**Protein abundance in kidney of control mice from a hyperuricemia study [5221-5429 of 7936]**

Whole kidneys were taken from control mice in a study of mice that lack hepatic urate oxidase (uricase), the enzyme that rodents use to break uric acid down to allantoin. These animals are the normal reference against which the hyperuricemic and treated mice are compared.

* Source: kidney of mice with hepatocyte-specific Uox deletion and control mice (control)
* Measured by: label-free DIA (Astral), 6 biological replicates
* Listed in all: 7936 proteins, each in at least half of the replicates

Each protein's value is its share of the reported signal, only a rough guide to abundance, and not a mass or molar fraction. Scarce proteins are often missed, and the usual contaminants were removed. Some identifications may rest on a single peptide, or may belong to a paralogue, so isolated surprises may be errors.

* Zc2hc1a Zinc finger C2HC domain-containing protein 1A [Q8BJH1]: 14 ppm
* Atp9a Probable phospholipid-transporting ATPase IIA [O70228]: 14 ppm
* Pdcd11 Protein RRP5 homolog [Q6NS46]: 14 ppm
* Nfyc Nuclear transcription factor Y subunit gamma [P70353]: 14 ppm
* Tmem223 Transmembrane protein 223 [Q9CQE2]: 14 ppm
* Uevld Ubiquitin-conjugating enzyme E2 variant 3 [Q3U1V6]: 14 ppm
* Strn4 Striatin-4 [P58404]: 14 ppm
* Galnt1 Polypeptide N-acetylgalactosaminyltransferase 1 [O08912]: 14 ppm
* Alox12 Polyunsaturated fatty acid lipoxygenase ALOX12 [P39655]: 14 ppm
* Sh3gl2 Endophilin-A1 [Q62420]: 14 ppm
* Cyp2u1 Cytochrome P450 2U1 [Q9CX98]: 14 ppm
* Fam241b Protein FAM241B [Q9D882]: 14 ppm
* Tapt1 Transmembrane anterior posterior transformation protein 1 [Q4VBD2]: 14 ppm
* Paqr9 Membrane progesterone receptor epsilon [Q6TCG2]: 14 ppm
* Pkhd1 Fibrocystin [E9PZ36]: 14 ppm
* Pex26 Peroxisome assembly protein 26 [Q8BGI5]: 14 ppm
* Tuba3a Tubulin alpha-3 chain [P05214]: 14 ppm
* Abhd4 (Lyso)-N-acylphosphatidylethanolamine lipase [Q8VD66]: 14 ppm
* Pnpla7 Patatin-like phospholipase domain-containing protein 7 [A2AJ88]: 14 ppm
* Nemf Ribosome quality control complex subunit NEMF [Q8CCP0]: 14 ppm
* Cdh5 Cadherin-5 [P55284]: 14 ppm
* Pofut1 GDP-fucose protein O-fucosyltransferase 1 [Q91ZW2]: 14 ppm
* Otud7b OTU domain-containing protein 7B [B2RUR8]: 14 ppm
* Arhgef5 Rho guanine nucleotide exchange factor 5 [E9Q7D5]: 14 ppm
* Alox15 Polyunsaturated fatty acid lipoxygenase ALOX15 [P39654]: 14 ppm, detected in 4 of 6
* Golm2 Protein GOLM2 [Q6P2L7]: 14 ppm
* Lpgat1 Acyl-CoA:lysophosphatidylglycerol acyltransferase 1 [Q91YX5]: 14 ppm
* Uprt Uracil phosphoribosyltransferase homolog [B1AVZ0]: 14 ppm
* Ftsj3 pre-rRNA 2'-O-ribose RNA methyltransferase FTSJ3 [Q9DBE9]: 14 ppm
* Exosc2 Exosome complex component RRP4 [Q8VBV3]: 14 ppm
* Tdrd3 Tudor domain-containing protein 3 [Q91W18]: 14 ppm
* Fndc3b Fibronectin type III domain-containing protein 3B [Q6NWW9]: 14 ppm
* C2cd5 C2 domain-containing protein 5 [Q7TPS5]: 14 ppm
* Enoph1 Enolase-phosphatase E1 [Q8BGB7]: 14 ppm
* Abr Active breakpoint cluster region-related protein [Q5SSL4]: 14 ppm
* Ankrd44 Serine/threonine-protein phosphatase 6 regulatory ankyrin repeat subunit B [B2RXR6]: 14 ppm
* Septin3 Neuronal-specific septin-3 [Q9Z1S5]: 14 ppm
* Sidt2 SID1 transmembrane family member 2 [Q8CIF6]: 14 ppm
* Xpot Exportin-T [Q9CRT8]: 14 ppm
* Cdc123 Translation initiation factor eIF2 assembly protein [Q8CII2]: 14 ppm
* Nelfb Negative elongation factor B [Q8C4Y3]: 14 ppm
* Aasdhppt L-aminoadipate-semialdehyde dehydrogenase-phosphopantetheinyl transferase [Q9CQF6]: 14 ppm
* Sdsl Serine dehydratase-like [Q8R238]: 14 ppm
* Pdrg1 p53 and DNA damage-regulated protein 1 [P59048]: 14 ppm
* Snrk SNF-related serine/threonine-protein kinase [Q8VDU5]: 14 ppm
* Dohh Deoxyhypusine hydroxylase [Q99LN9]: 14 ppm
* Xab2 Pre-mRNA-splicing factor SYF1 [Q9DCD2]: 14 ppm
* Timm23 Mitochondrial import inner membrane translocase subunit Tim23 [Q9WTQ8]: 14 ppm
* H2-DMb2 H2-M beta 2 [Q31099]: 14 ppm, detected in 5 of 6
* Trim3 Tripartite motif-containing protein 3 [Q9R1R2]: 13 ppm
* Cyp21 Steroid 21-hydroxylase [P03940]: 13 ppm, detected in 3 of 6
* Dennd6a Protein DENND6A [Q8BH65]: 13 ppm
* Tm7sf2 Delta(14)-sterol reductase TM7SF2 [Q71KT5]: 13 ppm
* Dnajc28 DnaJ homolog subfamily C member 28 [Q8VCE1]: 13 ppm
* Sparc SPARC [P07214]: 13 ppm
* Adissp Adipose-secreted signaling protein [Q9D1K7]: 13 ppm
* Ube2a Ubiquitin-conjugating enzyme E2 A [Q9Z255]: 13 ppm
* Tubb1 Tubulin beta-1 chain [A2AQ07]: 13 ppm
* Uqcc5 Ubiquinol-cytochrome c reductase complex assembly factor 5 [Q8C1Q6]: 13 ppm
* Clca3a1 Calcium-activated chloride channel regulator 3A-1 [Q9QX15]: 13 ppm
* Mlst8 Target of rapamycin complex subunit LST8 [Q9DCJ1]: 13 ppm
* Ngef Ephexin-1 [Q8CHT1]: 13 ppm
* Kifc3 Kinesin-like protein KIFC3 [O35231]: 13 ppm
* Usp30 Ubiquitin carboxyl-terminal hydrolase 30 [Q3UN04]: 13 ppm
* Spint1 Kunitz-type protease inhibitor 1 [Q9R097]: 13 ppm
* Cc2d1b Coiled-coil and C2 domain-containing protein 1B [Q8BRN9]: 13 ppm
* Sort1 Sortilin [Q6PHU5]: 13 ppm
* Slc22a23 Solute carrier family 22 member 23 [Q3UHH2]: 13 ppm
* Pde6d Retinal rod rhodopsin-sensitive cGMP 3',5'-cyclic phosphodiesterase subunit delta [O55057]: 13 ppm
* Cdh13 Cadherin-13 [Q9WTR5]: 13 ppm
* Defa20 Alpha-defensin 20 [Q45VN2]: 13 ppm
* Arb2a Cotranscriptional regulator ARB2A [Q3TNH5]: 13 ppm
* Cldn3 Claudin-3 [Q9Z0G9]: 13 ppm
* Mul1 Mitochondrial ubiquitin ligase activator of NFKB 1 [Q8VCM5]: 13 ppm
* Or5b122 Olfactory receptor [A0A140LI27]: 13 ppm
* Tacc2 Transforming acidic coiled-coil-containing protein 2 [Q9JJG0]: 13 ppm
* Spryd7 SPRY domain-containing protein 7 [Q3TFQ1]: 13 ppm
* Riox2 Ribosomal oxygenase 2 [Q8CD15]: 13 ppm
* Jtb Protein JTB [O88824]: 13 ppm
* Syngr1 Synaptogyrin-1 [O55100]: 13 ppm
* Ubl7 Ubiquitin-like protein 7 [Q91W67]: 13 ppm
* Ythdf2 YTH domain-containing family protein 2 [Q91YT7]: 13 ppm
* Gdpgp1 GDP-D-glucose phosphorylase 1 [Q3TLS3]: 13 ppm
* Ascc2 Activating signal cointegrator 1 complex subunit 2 [Q91WR3]: 13 ppm
* Iigp1b LOC435565 protein [Q8K2V4]: 13 ppm
* Slc35e1 Solute carrier family 35 member E1 [Q8CD26]: 13 ppm
* Itga7 Integrin alpha-7 [Q61738]: 13 ppm
* Sumf1 Formylglycine-generating enzyme [Q8R0F3]: 13 ppm
* Amy1 Alpha-amylase 1 [P00687]: 13 ppm
* Actb Actin, beta [E9Q5F4]: 13 ppm
* C1s1 Complement C1s-1 subcomponent [Q8CG14]: 13 ppm
* Mtmr3 Phosphatidylinositol-3,5-bisphosphate 3-phosphatase MTMR3 [Q8K296]: 13 ppm
* Rrm1 Ribonucleoside-diphosphate reductase large subunit [P07742]: 13 ppm
* Coa5 Cytochrome c oxidase assembly factor 5 [Q99M07]: 13 ppm
* Foxk1 Forkhead box protein K1 [P42128]: 13 ppm
* Cog3 Conserved oligomeric Golgi complex subunit 3 [Q8CI04]: 13 ppm
* Pop1 Processing of 1, ribonuclease P/MRP family, (S. cerevisiae) [Q8K205]: 13 ppm
* Wwox WW domain-containing oxidoreductase [Q91WL8]: 13 ppm
* Iqsec2 IQ motif and SEC7 domain-containing protein 2 [Q5DU25]: 13 ppm
* Piezo1 Piezo-type mechanosensitive ion channel component 1 [E2JF22]: 13 ppm
* Cdadc1 Cytidine and dCMP deaminase domain-containing protein 1 [Q8BMD5]: 13 ppm
* Gnaz Guanine nucleotide-binding protein G(z) subunit alpha [O70443]: 13 ppm
* Gbp3 Guanylate-binding protein 3 [Q61107]: 13 ppm
* Eed Polycomb protein EED [Q921E6]: 13 ppm
* Rab12 Ras-related protein Rab-12 [P35283]: 13 ppm
* Meaf6 Chromatin modification-related protein MEAF6 [Q2VPQ9]: 13 ppm, detected in 5 of 6
* Nudt16 U8 snoRNA-decapping enzyme [Q6P3D0]: 13 ppm
* Pfkfb2 6-phosphofructo-2-kinase/fructose-2,6-bisphosphatase 2 [P70265]: 13 ppm
* Cnot11 CCR4-NOT transcription complex subunit 11 [Q9CWN7]: 13 ppm
* Dync2li1 Cytoplasmic dynein 2 light intermediate chain 1 [Q8K0T2]: 13 ppm, detected in 5 of 6
* Mkrn2 E3 ubiquitin-protein ligase makorin-2 [Q9ERV1]: 13 ppm
* Neb Nebulin [A0A571BF46]: 13 ppm, detected in 4 of 6
* Coch Cochlin [Q62507]: 13 ppm
* Selenoh Selenoprotein H [Q3UQA7]: 13 ppm
* Aida Axin interactor, dorsalization-associated protein [Q8C4Q6]: 13 ppm
* Itgal Integrin alpha-L [P24063]: 13 ppm, detected in 5 of 6
* Cers6 Ceramide synthase 6 [Q8C172]: 13 ppm
* Pus10 tRNA pseudouridine synthase Pus10 [Q9D3U0]: 13 ppm
* Syn2 Synapsin-2 [Q64332]: 13 ppm
* Col4a4 Collagen alpha-4(IV) chain [Q9QZR9]: 13 ppm
* Rcn1 Reticulocalbin-1 [Q05186]: 13 ppm
* Pold2 DNA polymerase delta subunit 2 [O35654]: 13 ppm
* Slc4a2 Anion exchange protein 2 [P13808]: 13 ppm
* Pbdc1 Protein PBDC1 [Q9D0B6]: 13 ppm
* Meak7 MTOR-associated protein MEAK7 [Q8K0P3]: 13 ppm
* Cdc73 Parafibromin [Q8JZM7]: 13 ppm
* Wdr43 WD repeat-containing protein 43 [Q6ZQL4]: 13 ppm
* Iap IgE-binding protein [P03975]: 13 ppm
* Hgfac Hepatocyte growth factor activator serine protease [Q9R098]: 13 ppm
* Kif1c Kinesin-like protein KIF1C [O35071]: 13 ppm
* Rbm15 RNA-binding protein 15 [Q0VBL3]: 13 ppm
* Dbr1 Lariat debranching enzyme [Q923B1]: 13 ppm
* Rnf214 RING finger protein 214 [Q8BFU3]: 13 ppm
* Cdh11 Cadherin-11 [P55288]: 13 ppm
* Dctpp1 dCTP pyrophosphatase 1 [Q9QY93]: 13 ppm
* Ifit2 Interferon-induced protein with tetratricopeptide repeats 2 [Q64112]: 13 ppm, detected in 5 of 6
* Ighv1-26 Immunoglobulin heavy variable 1-26 [A0A075B5V0]: 13 ppm
* Cd14 Monocyte differentiation antigen CD14 [P10810]: 13 ppm
* Arl15 ADP-ribosylation factor-like protein 15 [Q8BGR6]: 13 ppm
* Elp2 Elongator complex protein 2 [Q91WG4]: 13 ppm
* Syvn1 E3 ubiquitin-protein ligase synoviolin [Q9DBY1]: 13 ppm
* Noc2l Nucleolar complex protein 2 homolog [Q9WV70]: 13 ppm
* Nmrk1 Nicotinamide riboside kinase 1 [Q91W63]: 13 ppm
* Ctse Cathepsin E [P70269]: 13 ppm, detected in 5 of 6
* Iglv1 Immunoglobulin lambda variable 1 [A0A075B663]: 13 ppm, detected in 3 of 6
* Sncg Gamma-synuclein [Q9Z0F7]: 13 ppm
* Pla2g15 Lysosomal phospholipase A and acyltransferase [Q8VEB4]: 13 ppm
* Lrrk2 Leucine-rich repeat serine/threonine-protein kinase 2 [Q5S006]: 13 ppm
* Shtn1 Shootin-1 [Q8K2Q9]: 13 ppm
* Prkar2b cAMP-dependent protein kinase type II-beta regulatory subunit [P31324]: 13 ppm
* Hsd17b2 Estradiol 17-beta-dehydrogenase 2 [P51658]: 13 ppm
* Selenbp2 Selenium-binding protein 2 [Q63836]: 13 ppm
* Camsap3 Calmodulin-regulated spectrin-associated protein 3 [Q80VC9]: 13 ppm
* Ugt1a1 UDP-glucuronosyltransferase 1A1 [Q63886]: 13 ppm
* Polr2e DNA-directed RNA polymerases I, II, and III subunit RPABC1 [Q80UW8]: 13 ppm
* Mycbp2 E3 ubiquitin-protein ligase MYCBP2 [Q7TPH6]: 13 ppm
* Ssbp3 Single-stranded DNA-binding protein 3 [Q9D032]: 13 ppm
* Mtmr1 Phosphatidylinositol-3-phosphate phosphatase MTMR1 [Q9Z2C4]: 13 ppm
* Selenof Selenoprotein F [Q9ERR7]: 13 ppm
* Exosc8 Exosome complex component RRP43 [Q9D753]: 13 ppm
* Inpp5d Phosphatidylinositol 3,4,5-trisphosphate 5-phosphatase 1 [Q9ES52]: 13 ppm
* Cndp1 Beta-Ala-His dipeptidase [Q8BUG2]: 13 ppm
* Spata22 Spermatogenesis-associated protein 22 [Q5SV06]: 13 ppm, detected in 5 of 6
* Rb1cc1 RB1-inducible coiled-coil protein 1 [Q9ESK9]: 13 ppm, detected in 5 of 6
* Ces2g Carboxylic ester hydrolase [Q8R097]: 13 ppm
* Ddr1 Epithelial discoidin domain-containing receptor 1 [Q03146]: 13 ppm
* Nek9 Serine/threonine-protein kinase Nek9 [Q8K1R7]: 13 ppm
* Gprin3 G protein-regulated inducer of neurite outgrowth 3 [Q8BWS5]: 13 ppm
* Oas1a 2'-5'-oligoadenylate synthase 1A [P11928]: 13 ppm
* Dhcr7 7-dehydrocholesterol reductase [O88455]: 13 ppm
* Efemp1 EGF-containing fibulin-like extracellular matrix protein 1 [Q8BPB5]: 13 ppm
* Nrxn1 Neurexin-1-beta [P0DI97]: 13 ppm, detected in 5 of 6
* Igfals Insulin-like growth factor-binding protein complex acid labile subunit [P70389]: 13 ppm
* Mier1 Mesoderm induction early response protein 1 [Q5UAK0]: 13 ppm
* Ptgfrn Prostaglandin F2 receptor negative regulator [Q9WV91]: 13 ppm
* Slc39a1 Zinc transporter ZIP1 [Q9QZ03]: 13 ppm
* Prmt2 Protein arginine N-methyltransferase 2 [A0A1W2P6Z3]: 13 ppm, detected in 5 of 6
* Cd93 Complement component C1q receptor [O89103]: 13 ppm
* Adnp Activity-dependent neuroprotector homeobox protein [Q9Z103]: 13 ppm
* Padi2 Protein-arginine deiminase type-2 [Q08642]: 13 ppm, detected in 4 of 6
* Ctso Cathepsin O [Q8BM88]: 13 ppm
* Dio1 Type I iodothyronine deiodinase [Q61153]: 13 ppm, detected in 4 of 6
* Tm2d2 TM2 domain-containing protein 2 [Q8R0I4]: 13 ppm
* Tlr3 Toll-like receptor 3 [Q99MB1]: 13 ppm
* Xpo4 Exportin-4 [Q9ESJ0]: 13 ppm
* Msto1 Protein misato homolog 1 [Q2YDW2]: 13 ppm
* Crlf3 Cytokine receptor-like factor 3 [Q9Z2L7]: 13 ppm
* Mtmr6 Phosphatidylinositol-3,5-bisphosphate 3-phosphatase MTMR6 [Q8VE11]: 13 ppm
* Nckap1l Nck-associated protein 1-like [Q8K1X4]: 13 ppm, detected in 5 of 6
* Adam9 Disintegrin and metalloproteinase domain-containing protein 9 [Q61072]: 13 ppm
* Tmem87b Transmembrane protein 87B [Q8BKU8]: 13 ppm
* RO60 RNA-binding protein Ro60 [O08848]: 13 ppm
* Mta1 Metastasis-associated protein MTA1 [Q8K4B0]: 13 ppm
* Wnk1 Serine/threonine-protein kinase WNK1 [P83741]: 13 ppm
* Ipcef1 Interactor protein for cytohesin exchange factors 1 [Q5DU31]: 13 ppm
* Cpb2 Carboxypeptidase B2 [Q9JHH6]: 13 ppm
* Amph Amphiphysin [Q7TQF7]: 13 ppm
* Cetn3 Centrin-3 [O35648]: 13 ppm
* Ercc4 DNA repair endonuclease XPF [Q9QZD4]: 13 ppm
* Apbb2 Amyloid beta precursor protein binding family B member 2 [Q9DBR4]: 13 ppm
* Ddx18 ATP-dependent RNA helicase DDX18 [Q8K363]: 13 ppm
* Arhgap22 Rho GTPase-activating protein 22 [Q8BL80]: 13 ppm
* Siglec1 Sialoadhesin [Q62230]: 13 ppm
* Nbea Neurobeachin [Q9EPN1]: 13 ppm
* B4gat1 Beta-1,4-glucuronyltransferase 1 [Q8BWP8]: 13 ppm
* Cys1 Cystin-1 [Q8R4T1]: 13 ppm, detected in 5 of 6
* Myh6 Myosin-6 [Q02566]: 13 ppm, detected in 4 of 6
* Irf6 Interferon regulatory factor 6 [P97431]: 13 ppm
* Luzp1 Leucine zipper protein 1 [Q8R4U7]: 13 ppm